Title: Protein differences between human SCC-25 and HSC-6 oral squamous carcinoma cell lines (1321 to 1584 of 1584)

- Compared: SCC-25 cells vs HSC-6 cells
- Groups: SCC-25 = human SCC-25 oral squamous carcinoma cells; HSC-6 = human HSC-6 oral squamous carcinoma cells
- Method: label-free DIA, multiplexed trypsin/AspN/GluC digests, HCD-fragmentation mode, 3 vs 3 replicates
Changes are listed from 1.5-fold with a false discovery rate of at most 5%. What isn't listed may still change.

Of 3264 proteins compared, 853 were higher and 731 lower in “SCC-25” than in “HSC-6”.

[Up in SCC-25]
- VDAC2 (Non-selective voltage-gated ion channel VDAC2) [P45880]: 1.8-fold, 3/3 agree
- YTHDF2 (YTH domain-containing family protein 2) [Q9Y5A9]: 1.8-fold, 3/3 agree
- MMUT (Methylmalonyl-CoA mutase, mitochondrial) [P22033]: 1.8-fold, 3/3 agree
- CSNK2A2 (Casein kinase II subunit alpha') [P19784]: 1.8-fold, 3/3 agree
- PTMA (Prothymosin alpha) [P06454]: 1.8-fold, 3/3 agree
- OXSR1 (Serine/threonine-protein kinase OSR1) [O95747]: 1.8-fold, 3/3 agree
- CSNK1A1 (Casein kinase I isoform alpha) [P48729]: 1.8-fold, 3/3 agree
- NOMO1 (BOS complex subunit NOMO1) [Q15155]: 1.8-fold, 3/3 agree
- CDH3 (Cadherin-3) [P22223]: 1.8-fold, 3/3 agree
- GCLM (Glutamate--cysteine ligase regulatory subunit) [P48507]: 1.8-fold, 3/3 agree
- ACBD3 (Golgi resident protein GCP60) [Q9H3P7]: 1.8-fold, 3/3 agree
- ERP44 (Endoplasmic reticulum resident protein 44) [Q9BS26]: 1.8-fold, 3/3 agree
- ERGIC3 (Endoplasmic reticulum-Golgi intermediate compartment protein 3) [Q9Y282]: 1.8-fold, 3/3 agree
- GOLIM4 (Golgi integral membrane protein 4) [O00461]: 1.8-fold, 3/3 agree
- FOXK1 (Forkhead box protein K1) [P85037]: 1.8-fold, 3/3 agree
- SNX27 (Sorting nexin-27) [Q96L92]: 1.8-fold, 3/3 agree
- CISD2 (CDGSH iron-sulfur domain-containing protein 2) [Q8N5K1]: 1.8-fold, 3/3 agree
- DHX38 (Pre-mRNA-splicing factor ATP-dependent RNA helicase PRP16) [Q92620]: 1.8-fold, 3/3 agree
- PTPRF (Receptor-type tyrosine-protein phosphatase F) [P10586]: 1.8-fold, 3/3 agree
- SEC23B (Protein transport protein Sec23B) [Q15437]: 1.8-fold, 3/3 agree
- GPX1 (Glutathione peroxidase 1) [P07203]: 1.8-fold, 3/3 agree
- PPA1 (Inorganic pyrophosphatase) [Q15181]: 1.8-fold, 3/3 agree
- RIOX1 (Ribosomal oxygenase 1) [Q9H6W3]: 1.8-fold, 3/3 agree
- CLPTM1 (Putative lipid scramblase CLPTM1) [O96005]: 1.8-fold, 3/3 agree
- FASTKD2 (FAST kinase domain-containing protein 2, mitochondrial) [Q9NYY8]: 1.8-fold, 3/3 agree
- TMX1 (Thioredoxin-related transmembrane protein 1) [Q9H3N1]: 1.8-fold, 3/3 agree
- ADH5 (Alcohol dehydrogenase class-3) [P11766]: 1.8-fold, 3/3 agree
- MET (Hepatocyte growth factor receptor) [P08581]: 1.8-fold, 3/3 agree
- FABP5 (Fatty acid-binding protein 5) [Q01469]: 1.8-fold, 3/3 agree
- OSBPL8 (Oxysterol-binding protein-related protein 8) [Q9BZF1]: 1.8-fold, 3/3 agree
- CLPB (Mitochondrial disaggregase) [Q9H078]: 1.8-fold, 3/3 agree
- SPCS1 (Signal peptidase complex subunit 1) [Q9Y6A9]: 1.8-fold, 3/3 agree
- DNM2 (Dynamin-2) [P50570]: 1.8-fold, 3/3 agree
- LRPAP1 (Alpha-2-macroglobulin receptor-associated protein) [P30533]: 1.8-fold, 3/3 agree
- LIMA1 (LIM domain and actin-binding protein 1) [Q9UHB6]: 1.8-fold, 3/3 agree
- ITPR3 (Inositol 1,4,5-trisphosphate-gated calcium channel ITPR3) [Q14573]: 1.8-fold, 3/3 agree
- PCNA (Proliferating cell nuclear antigen) [P12004]: 1.8-fold, 3/3 agree
- RING1 (E3 ubiquitin-protein ligase RING1) [Q06587]: 1.8-fold, 3/3 agree
- S100A10 (Protein S100-A10) [P60903]: 1.8-fold, 3/3 agree
- SSRP1 (FACT complex subunit SSRP1) [Q08945]: 1.8-fold, 3/3 agree
- RNH1 (Ribonuclease inhibitor) [P13489]: 1.8-fold, 3/3 agree
- SLC16A1 (Monocarboxylate transporter 1) [P53985]: 1.7-fold, 3/3 agree
- CDK5RAP3 (CDK5 regulatory subunit-associated protein 3) [Q96JB5]: 1.7-fold, 3/3 agree
- NCLN (BOS complex subunit NCLN) [Q969V3]: 1.7-fold, 3/3 agree
- DLG1 (Disks large homolog 1) [Q12959]: 1.7-fold, 3/3 agree
- BASP1 (Brain acid soluble protein 1) [P80723]: 1.7-fold, 3/3 agree
- BACC1 (BPTF-associated chromatin complex component 1) [Q8IXM2]: 1.7-fold, 3/3 agree
- DDX6 (Probable ATP-dependent RNA helicase DDX6) [P26196]: 1.7-fold, 3/3 agree
- SFXN3 (Sideroflexin-3) [Q9BWM7]: 1.7-fold, 3/3 agree
- HDLBP (Vigilin) [Q00341]: 1.7-fold, 3/3 agree
- EIF3M (Eukaryotic translation initiation factor 3 subunit M) [Q7L2H7]: 1.7-fold, 3/3 agree
- RPA2 (Replication protein A 32 kDa subunit) [P15927]: 1.7-fold, 3/3 agree
- NSUN2 (RNA cytosine C(5)-methyltransferase NSUN2) [Q08J23]: 1.7-fold, 3/3 agree
- TES (Testin) [Q9UGI8]: 1.7-fold, 3/3 agree
- SRSF2 (Serine/arginine-rich splicing factor 2) [Q01130]: 1.7-fold, 3/3 agree
- PRKCSH (Glucosidase 2 subunit beta) [P14314]: 1.7-fold, 3/3 agree
- NDUFAB1 (Acyl carrier protein, mitochondrial) [O14561]: 1.7-fold, 3/3 agree
- CLCC1 (Chloride channel CLIC-like protein 1) [Q96S66]: 1.7-fold, 3/3 agree
- TMEM126A (Transmembrane protein 126A) [Q9H061]: 1.7-fold, 3/3 agree
- SUMF2 (Inactive C-alpha-formylglycine-generating enzyme 2) [Q8NBJ7]: 1.7-fold, 3/3 agree
- EIF3K (Eukaryotic translation initiation factor 3 subunit K) [Q9UBQ5]: 1.7-fold, 3/3 agree
- GEMIN5 (Gem-associated protein 5) [Q8TEQ6]: 1.7-fold, 3/3 agree
- NOP9 (Nucleolar protein 9) [Q86U38]: 1.7-fold, 3/3 agree
- PCNP (PEST proteolytic signal-containing nuclear protein) [Q8WW12]: 1.7-fold, 3/3 agree
- GOLGA5 (Golgin subfamily A member 5) [Q8TBA6]: 1.7-fold, 3/3 agree
- ARCN1 (Coatomer subunit delta) [P48444]: 1.7-fold, 3/3 agree
- SPCS3 (Signal peptidase complex subunit 3) [P61009]: 1.7-fold, 3/3 agree
- GOSR1 (Golgi SNAP receptor complex member 1) [O95249]: 1.7-fold, 3/3 agree
- ABI1 (Abl interactor 1) [Q8IZP0]: 1.7-fold, 3/3 agree
- SEC22B (Vesicle-trafficking protein SEC22b) [O75396]: 1.7-fold, 3/3 agree
- NPM3 (Nucleoplasmin-3) [O75607]: 1.7-fold, 3/3 agree
- ZC3H15 (Zinc finger CCCH domain-containing protein 15) [Q8WU90]: 1.7-fold, 3/3 agree
- ATP2B4 (Plasma membrane calcium-transporting ATPase 4) [P23634]: 1.7-fold, 3/3 agree
- PRDX4 (Peroxiredoxin-4) [Q13162]: 1.7-fold, 3/3 agree
- EIF3A (Eukaryotic translation initiation factor 3 subunit A) [Q14152]: 1.7-fold, 3/3 agree
- ARL1 (ADP-ribosylation factor-like protein 1) [P40616]: 1.7-fold, 3/3 agree
- TM9SF3 (Transmembrane 9 superfamily member 3) [Q9HD45]: 1.7-fold, 3/3 agree
- RPP25L (Ribonuclease P protein subunit p25-like protein) [Q8N5L8]: 1.7-fold, 3/3 agree
- HSPA2 (Heat shock-related 70 kDa protein 2) [P54652]: 1.7-fold, 3/3 agree
- LGMN (Legumain) [Q99538]: 1.7-fold, 3/3 agree
- SLC25A22 (Mitochondrial glutamate carrier 1) [Q9H936]: 1.7-fold, 3/3 agree
- PI4K2A (Phosphatidylinositol 4-kinase type 2-alpha) [Q9BTU6]: 1.7-fold, 3/3 agree
- PAFAH1B2 (Platelet-activating factor acetylhydrolase IB subunit alpha2) [P68402]: 1.7-fold, 3/3 agree
- TMEM43 (Transmembrane protein 43) [Q9BTV4]: 1.7-fold, 3/3 agree
- ZW10 (Centromere/kinetochore protein zw10 homolog) [O43264]: 1.7-fold, 3/3 agree
- MSN (Moesin) [P26038]: 1.7-fold, 3/3 agree
- NUCKS1 (Nuclear ubiquitous casein and cyclin-dependent kinase substrate 1) [Q9H1E3]: 1.6-fold, 3/3 agree
- DLST (Dihydrolipoyllysine-residue succinyltransferase component of 2-oxoglutarate dehydrogenase complex, mitochondrial) [P36957]: 1.6-fold, 3/3 agree
- LAMTOR4 (Ragulator complex protein LAMTOR4) [Q0VGL1]: 1.6-fold, 3/3 agree
- METAP1 (Methionine aminopeptidase 1) [P53582]: 1.6-fold, 3/3 agree
- SUPT16H (FACT complex subunit SPT16) [Q9Y5B9]: 1.6-fold, 3/3 agree
- DDX24 (ATP-dependent RNA helicase DDX24) [Q9GZR7]: 1.6-fold, 3/3 agree
- PSAP (Prosaposin) [P07602]: 1.6-fold, 3/3 agree
- H2BC5 (Histone H2B type 1-D) [P58876]: 1.6-fold, 3/3 agree
- GET3 (ATPase GET3) [O43681]: 1.6-fold, 3/3 agree
- MPC2 (Mitochondrial pyruvate carrier 2) [O95563]: 1.6-fold, 3/3 agree
- RPL35A (Large ribosomal subunit protein eL33) [P18077]: 1.6-fold, 3/3 agree
- SPTLC2 (Serine palmitoyltransferase 2) [O15270]: 1.6-fold, 3/3 agree
- GET1 (Guided entry of tail-anchored proteins factor 1) [O00258]: 1.6-fold, 3/3 agree
- SEC61G (Protein transport protein Sec61 subunit gamma) [P60059]: 1.6-fold, 3/3 agree
- MFN2 (Mitofusin-2) [O95140]: 1.6-fold, 3/3 agree
- ZMPSTE24 (CAAX prenyl protease 1 homolog) [O75844]: 1.6-fold, 3/3 agree
- RPL5 (Large ribosomal subunit protein uL18) [P46777]: 1.6-fold, 3/3 agree
- STT3A (Dolichyl-diphosphooligosaccharide--protein glycosyltransferase subunit STT3A) [P46977]: 1.6-fold, 3/3 agree
- MYL12A (Myosin regulatory light chain 12A) [P19105]: 1.6-fold, 3/3 agree
- PHAX (Phosphorylated adapter RNA export protein) [Q9H814]: 1.6-fold, 3/3 agree
- RPL26 (Large ribosomal subunit protein uL24) [P61254]: 1.6-fold, 3/3 agree
- RPS6 (Small ribosomal subunit protein eS6) [P62753]: 1.6-fold, 3/3 agree
- SLC29A1 (Equilibrative nucleoside transporter 1) [Q99808]: 1.6-fold, 3/3 agree
- GNG10 (Guanine nucleotide-binding protein G(I)/G(S)/G(O) subunit gamma-10) [P50151]: 1.6-fold, 3/3 agree
- RPS15 (Small ribosomal subunit protein uS19) [P62841]: 1.6-fold, 3/3 agree
- EIF3H (Eukaryotic translation initiation factor 3 subunit H) [O15372]: 1.6-fold, 3/3 agree
- HSP90B1 (Endoplasmin) [P14625]: 1.6-fold, 3/3 agree
- SSR3 (Translocon-associated protein subunit gamma) [Q9UNL2]: 1.6-fold, 3/3 agree
- ISG15 (Ubiquitin-like protein ISG15) [P05161]: 1.6-fold, 3/3 agree
- RPS29 (Small ribosomal subunit protein uS14) [P62273]: 1.6-fold, 3/3 agree
- SMNDC1 (Survival of motor neuron-related-splicing factor 30) [O75940]: 1.6-fold, 3/3 agree
- SLC2A1 (Solute carrier family 2, facilitated glucose transporter member 1) [P11166]: 1.6-fold, 3/3 agree
- GLRX5 (Glutaredoxin-related protein 5, mitochondrial) [Q86SX6]: 1.6-fold, 3/3 agree
- LAMP1 (Lysosome-associated membrane glycoprotein 1) [P11279]: 1.6-fold, 3/3 agree
- EIF4G1 (Eukaryotic translation initiation factor 4 gamma 1) [Q04637]: 1.6-fold, 3/3 agree
- STX12 (Syntaxin-12) [Q86Y82]: 1.6-fold, 3/3 agree
- SSR1 (Translocon-associated protein subunit alpha) [P43307]: 1.6-fold, 3/3 agree
- RPS26 (Small ribosomal subunit protein eS26) [P62854]: 1.6-fold, 3/3 agree
- UBE2M (NEDD8-conjugating enzyme Ubc12) [P61081]: 1.6-fold, 3/3 agree
- MYO1B (Unconventional myosin-Ib) [O43795]: 1.6-fold, 3/3 agree
- PHC2 (Polyhomeotic-like protein 2) [Q8IXK0]: 1.6-fold, 3/3 agree
- RPS23 (Small ribosomal subunit protein uS12) [P62266]: 1.6-fold, 3/3 agree
- SND1 (Staphylococcal nuclease domain-containing protein 1) [Q7KZF4]: 1.6-fold, 3/3 agree
- ZYX (Zyxin) [Q15942]: 1.6-fold, 3/3 agree
- CORO1C (Coronin-1C) [Q9ULV4]: 1.6-fold, 3/3 agree
- TXNL1 (Thioredoxin-like protein 1) [O43396]: 1.6-fold, 3/3 agree
- FAM83H (Protein FAM83H) [Q6ZRV2]: 1.6-fold, 3/3 agree
- GPKOW (G-patch domain and KOW motifs-containing protein) [Q92917]: 1.6-fold, 3/3 agree
- QRSL1 (Glutamyl-tRNA(Gln) amidotransferase subunit A, mitochondrial) [Q9H0R6]: 1.6-fold, 3/3 agree
- ATP2A2 (Sarcoplasmic/endoplasmic reticulum calcium ATPase 2) [P16615]: 1.6-fold, 3/3 agree
- VAMP3 (Vesicle-associated membrane protein 3) [Q15836]: 1.6-fold, 3/3 agree
- RPL24 (Large ribosomal subunit protein eL24) [P83731]: 1.6-fold, 3/3 agree
- RPL19 (Large ribosomal subunit protein eL19) [P84098]: 1.6-fold, 3/3 agree
- CD276 (CD276 antigen) [Q5ZPR3]: 1.6-fold, 3/3 agree
- CYFIP1 (Cytoplasmic FMR1-interacting protein 1) [Q7L576]: 1.6-fold, 3/3 agree
- RAB13 (Ras-related protein Rab-13) [P51153]: 1.5-fold, 3/3 agree
- CSTB (Cystatin-B) [P04080]: 1.5-fold, 3/3 agree
- ESD (S-formylglutathione hydrolase) [P10768]: 1.5-fold, 3/3 agree
- RP2 (Protein XRP2) [O75695]: 1.5-fold, 3/3 agree
- COPG1 (Coatomer subunit gamma-1) [Q9Y678]: 1.5-fold, 3/3 agree
- SEC61B (Protein transport protein Sec61 subunit beta) [P60468]: 1.5-fold, 3/3 agree
- RPL8 (Large ribosomal subunit protein uL2) [P62917]: 1.5-fold, 3/3 agree
- CDC42 (Cell division control protein 42 homolog) [P60953]: 1.5-fold, 3/3 agree
- DLAT (Dihydrolipoyllysine-residue acetyltransferase component of pyruvate dehydrogenase complex, mitochondrial) [P10515]: 1.5-fold, 3/3 agree
- MTCH2 (Mitochondrial carrier homolog 2) [Q9Y6C9]: 1.5-fold, 3/3 agree
- ELOVL5 (Very long chain fatty acid elongase 5) [Q9NYP7]: 1.5-fold, 3/3 agree
- LEMD2 (LEM domain-containing protein 2) [Q8NC56]: 1.5-fold, 3/3 agree
- LRRC37A2/LRRC37A/LRRC37A3 (Leucine-rich repeat-containing protein 37A2) [A6NM11]: 1.5-fold, 3/3 agree
- OTUB1 (Ubiquitin thioesterase OTUB1) [Q96FW1]: 1.5-fold, 3/3 agree
- ZC3HAV1 (Zinc finger CCCH-type antiviral protein 1) [Q7Z2W4]: 1.5-fold, 3/3 agree
- HMGB3 (High mobility group protein B3) [O15347]: 1.5-fold, 3/3 agree
- MSH2 (DNA mismatch repair protein Msh2) [P43246]: 1.5-fold, 3/3 agree
- QKI (KH domain-containing RNA-binding protein QKI) [Q96PU8]: 1.5-fold, 3/3 agree
- PABPC1 (Polyadenylate-binding protein 1) [P11940]: 1.5-fold, 3/3 agree
- RPL13 (Large ribosomal subunit protein eL13) [P26373]: 1.5-fold, 3/3 agree
- NCKAP1 (Nck-associated protein 1) [Q9Y2A7]: 1.5-fold, 3/3 agree
- AGPS (Alkyldihydroxyacetonephosphate synthase, peroxisomal) [O00116]: 1.5-fold, 3/3 agree
- HEBP1 (Heme-binding protein 1) [Q9NRV9]: 1.5-fold, 3/3 agree
- TOMM6 (Mitochondrial import receptor subunit TOM6 homolog) [Q96B49]: 1.5-fold, 3/3 agree
- CSNK2B (Casein kinase II subunit beta) [P67870]: 1.5-fold, 3/3 agree
- ARF4 (ADP-ribosylation factor 4) [P18085]: 1.5-fold, 3/3 agree
- RAC1 (Ras-related C3 botulinum toxin substrate 1) [P63000]: 1.5-fold, 3/3 agree
- ATAD3B (ATPase family AAA domain-containing protein 3B) [Q5T9A4]: 1.5-fold, 3/3 agree
- VAMP2 (Vesicle-associated membrane protein 2) [P63027]: 1.5-fold, 3/3 agree
- ARL8B (ADP-ribosylation factor-like protein 8B) [Q9NVJ2]: 1.5-fold, 3/3 agree
- P4HB (Protein disulfide-isomerase) [P07237]: 1.5-fold, 3/3 agree
- RPL22 (Large ribosomal subunit protein eL22) [P35268]: 1.5-fold, 3/3 agree
- FLYWCH2 (FLYWCH family member 2) [Q96CP2]: 1.5-fold, 3/3 agree
- LRRC41 (Leucine-rich repeat-containing protein 41) [Q15345]: 1.5-fold, 3/3 agree
- RPA3 (Replication protein A 14 kDa subunit) [P35244]: 1.5-fold, 3/3 agree
- MME (Neprilysin) [P08473]: 1.5-fold, 3/3 agree
- EIF3F (Eukaryotic translation initiation factor 3 subunit F) [O00303]: 1.5-fold, 3/3 agree
- ACTG1 (Actin, cytoplasmic 2) [P63261]: 1.5-fold, 3/3 agree
- SPTLC1 (Serine palmitoyltransferase 1) [O15269]: 1.5-fold, 3/3 agree
- GNAQ (Guanine nucleotide-binding protein G(q) subunit alpha) [P50148]: 1.5-fold, 3/3 agree
- SLC9A1 (Sodium/hydrogen exchanger 1) [P19634]: 1.5-fold, 3/3 agree
- INF2 (Inverted formin-2) [Q27J81]: 1.5-fold, 3/3 agree
- FKBP15 (FK506-binding protein 15) [Q5T1M5]: 1.5-fold, 3/3 agree

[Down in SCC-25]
- PRPF4 (U4/U6 small nuclear ribonucleoprotein Prp4) [O43172]: 1.6-fold, 3/3 agree
- MRPL19 (Large ribosomal subunit protein bL19m) [P49406]: 1.6-fold, 3/3 agree
- DKC1 (H/ACA ribonucleoprotein complex subunit DKC1) [O60832]: 1.6-fold, 3/3 agree
- SF3B2 (Splicing factor 3B subunit 2) [Q13435]: 1.6-fold, 3/3 agree
- ZCCHC8 (Zinc finger CCHC domain-containing protein 8) [Q6NZY4]: 1.6-fold, 3/3 agree
- IQGAP1 (Ras GTPase-activating-like protein IQGAP1) [P46940]: 1.6-fold, 3/3 agree
- MECP2 (Methyl-CpG-binding protein 2) [P51608]: 1.6-fold, 3/3 agree
- ACADM (Medium-chain specific acyl-CoA dehydrogenase, mitochondrial) [P11310]: 1.6-fold, 3/3 agree
- SMARCE1 (SWI/SNF-related matrix-associated actin-dependent regulator of chromatin subfamily E member 1) [Q969G3]: 1.6-fold, 3/3 agree
- MATR3 (Matrin-3) [P43243]: 1.6-fold, 3/3 agree
- ECHS1 (Enoyl-CoA hydratase, mitochondrial) [P30084]: 1.6-fold, 3/3 agree
- DCAF13 (DDB1- and CUL4-associated factor 13) [Q9NV06]: 1.6-fold, 3/3 agree
- NOP10 (H/ACA ribonucleoprotein complex subunit 3) [Q9NPE3]: 1.6-fold, 3/3 agree
- PHF14 (PHD finger protein 14) [O94880]: 1.6-fold, 3/3 agree
- GLA (Alpha-galactosidase A) [P06280]: 1.6-fold, 3/3 agree
- HNRNPA2B1 (Heterogeneous nuclear ribonucleoproteins A2/B1) [P22626]: 1.6-fold, 3/3 agree
- CEBPB (CCAAT/enhancer-binding protein beta) [P17676]: 1.6-fold, 3/3 agree
- NDUFA10 (NADH dehydrogenase [ubiquinone] 1 alpha subcomplex subunit 10, mitochondrial) [O95299]: 1.6-fold, 3/3 agree
- MRPL37 (Large ribosomal subunit protein mL37) [Q9BZE1]: 1.6-fold, 3/3 agree
- ANXA11 (Annexin A11) [P50995]: 1.6-fold, 3/3 agree
- ADRM1 (Proteasomal ubiquitin receptor ADRM1) [Q16186]: 1.6-fold, 3/3 agree
- HSPE1 (10 kDa heat shock protein, mitochondrial) [P61604]: 1.6-fold, 3/3 agree
- PRPF38A (Pre-mRNA-splicing factor 38A) [Q8NAV1]: 1.6-fold, 3/3 agree
- HCFC1 (Host cell factor 1) [P51610]: 1.6-fold, 3/3 agree
- XAB2 (Pre-mRNA-splicing factor SYF1) [Q9HCS7]: 1.6-fold, 3/3 agree
- OAT (Ornithine aminotransferase, mitochondrial) [P04181]: 1.6-fold, 3/3 agree
- PPT1 (Palmitoyl-protein thioesterase 1) [P50897]: 1.6-fold, 3/3 agree
- IWS1 (Protein IWS1 homolog) [Q96ST2]: 1.6-fold, 3/3 agree
- HNRNPUL2 (Heterogeneous nuclear ribonucleoprotein U-like protein 2) [Q1KMD3]: 1.6-fold, 3/3 agree
- DDT (D-dopachrome decarboxylase) [P30046]: 1.5-fold, 3/3 agree
- RBM10 (RNA-binding protein 10) [P98175]: 1.5-fold, 3/3 agree
- NUP214 (Nuclear pore complex protein Nup214) [P35658]: 1.5-fold, 3/3 agree
- NDUFS8 (NADH dehydrogenase [ubiquinone] iron-sulfur protein 8, mitochondrial) [O00217]: 1.5-fold, 3/3 agree
- DYNC1I2 (Cytoplasmic dynein 1 intermediate chain 2) [Q13409]: 1.5-fold, 3/3 agree
- THEM6 (Protein THEM6) [Q8WUY1]: 1.5-fold, 3/3 agree
- PRPF8 (Pre-mRNA-processing-splicing factor 8) [Q6P2Q9]: 1.5-fold, 3/3 agree
- MCM6 (DNA replication licensing factor MCM6) [Q14566]: 1.5-fold, 3/3 agree
- NDUFS5 (NADH dehydrogenase [ubiquinone] iron-sulfur protein 5) [O43920]: 1.5-fold, 3/3 agree
- MRPS30 (Large ribosomal subunit protein mL65) [Q9NP92]: 1.5-fold, 3/3 agree
- STT3B (Dolichyl-diphosphooligosaccharide--protein glycosyltransferase subunit STT3B) [Q8TCJ2]: 1.5-fold, 3/3 agree
- CPSF1 (Cleavage and polyadenylation specificity factor subunit 1) [Q10570]: 1.5-fold, 3/3 agree
- SNRPF (Small nuclear ribonucleoprotein F) [P62306]: 1.5-fold, 3/3 agree
- PFDN6 (Prefoldin subunit 6) [O15212]: 1.5-fold, 3/3 agree
- NDUFS6 (NADH dehydrogenase [ubiquinone] iron-sulfur protein 6, mitochondrial) [O75380]: 1.5-fold, 3/3 agree
- POLR1F (DNA-directed RNA polymerase I subunit RPA43) [Q3B726]: 1.5-fold, 3/3 agree
- RBM4B (RNA-binding protein 4B) [Q9BQ04]: 1.5-fold, 3/3 agree
- ACIN1 (Apoptotic chromatin condensation inducer in the nucleus) [Q9UKV3]: 1.5-fold, 3/3 agree
- PLBD2 (Putative phospholipase B-like 2) [Q8NHP8]: 1.5-fold, 3/3 agree
- POLR1C (DNA-directed RNA polymerases I and III subunit RPAC1) [O15160]: 1.5-fold, 3/3 agree
- IMP4 (U3 small nucleolar ribonucleoprotein protein IMP4) [Q96G21]: 1.5-fold, 3/3 agree
- RBM14 (RNA-binding protein 14) [Q96PK6]: 1.5-fold, 3/3 agree
- FLOT2 (Flotillin-2) [Q14254]: 1.5-fold, 3/3 agree
- HSP90AA1 (Heat shock protein HSP 90-alpha) [P07900]: 1.5-fold, 3/3 agree
- LSM6 (U6 snRNA-associated Sm-like protein LSm6) [P62312]: 1.5-fold, 3/3 agree
- PIGS (GPI-anchor transamidase component PIGS) [Q96S52]: 1.5-fold, 3/3 agree
- HMG20A (High mobility group protein 20A) [Q9NP66]: 1.5-fold, 3/3 agree
- SNU13 (NHP2-like protein 1) [P55769]: 1.5-fold, 3/3 agree
- MRPL34 (Large ribosomal subunit protein bL34m) [Q9BQ48]: 1.5-fold, 3/3 agree
- POLR2D (DNA-directed RNA polymerase II subunit RPB4) [O15514]: 1.5-fold, 3/3 agree
- POLR2H (DNA-directed RNA polymerases I, II, and III subunit RPABC3) [P52434]: 1.5-fold, 3/3 agree
- ACTL6A (Actin-like protein 6A) [O96019]: 1.5-fold, 3/3 agree
- SUCLG1 (Succinate--CoA ligase [ADP/GDP-forming] subunit alpha, mitochondrial) [P53597]: 1.5-fold, 3/3 agree
- LRPPRC (Leucine-rich PPR motif-containing protein, mitochondrial) [P42704]: 1.5-fold, 3/3 agree
- IMMT (MICOS complex subunit MIC60) [Q16891]: 1.5-fold, 3/3 agree
- USP14 (Ubiquitin carboxyl-terminal hydrolase 14) [P54578]: 1.5-fold, 3/3 agree
- CSTF1 (Cleavage stimulation factor subunit 1) [Q05048]: 1.5-fold, 3/3 agree
- MRPS17 (Small ribosomal subunit protein uS17m) [Q9Y2R5]: 1.5-fold, 3/3 agree
- MTA3 (Metastasis-associated protein MTA3) [Q9BTC8]: 1.5-fold, 3/3 agree
- MYCBP (c-Myc-binding protein) [Q99417]: 1.5-fold, 3/3 agree
- TBCA (Tubulin-specific chaperone A) [O75347]: 1.5-fold, 3/3 agree
- MYOF (Myoferlin) [Q9NZM1]: 1.5-fold, 3/3 agree
- TUBB (Tubulin beta chain) [P07437]: 1.5-fold, 3/3 agree
- SYNE1 (Nesprin-1) [Q8NF91]: 1.5-fold, 3/3 agree
- H2BC11 (Histone H2B type 1-J) [P06899]: 1.5-fold, 3/3 agree
- ATPAF1 (ATP synthase mitochondrial F1 complex assembly factor 1) [Q5TC12]: 1.5-fold, 3/3 agree
- PFDN4 (Prefoldin subunit 4) [Q9NQP4]: 1.5-fold, 3/3 agree
- NDUFV1 (NADH dehydrogenase [ubiquinone] flavoprotein 1, mitochondrial) [P49821]: 1.5-fold, 3/3 agree
- BUD13 (BUD13 homolog) [Q9BRD0]: 1.5-fold, 3/3 agree
- S100A6 (Protein S100-A6) [P06703]: 1.5-fold, 3/3 agree
- SNRPG (Small nuclear ribonucleoprotein G) [P62308]: 1.5-fold, 3/3 agree